## Cysteine desulfurase, mitochondrial (5573821) in Aedes aegypti

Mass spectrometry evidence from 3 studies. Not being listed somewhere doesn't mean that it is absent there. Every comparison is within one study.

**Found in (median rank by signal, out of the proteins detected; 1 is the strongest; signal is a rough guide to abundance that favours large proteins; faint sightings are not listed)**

• testis (Aedes aegypti with Wolbachia pipientis)  rank 530 of 2400 (1 study)
• Aag-2 cells (Aedes aegypti with Chikungunya virus)  rank 470 of 1300 (1 study)
• Aag-2 cells  rank 570 of 1400 (1 study)
• larva  rank 520 of 860 (1 study)

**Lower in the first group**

• whole fourth-instar larvae of Aedes aegypti Rockefeller strain; 10 mM hemin for 24 h vs untreated: quantified only in Larvae control (n=3)

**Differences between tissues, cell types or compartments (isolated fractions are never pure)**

• Aedes aegypti; early embryo vs testis: quantified only in testis (n=3)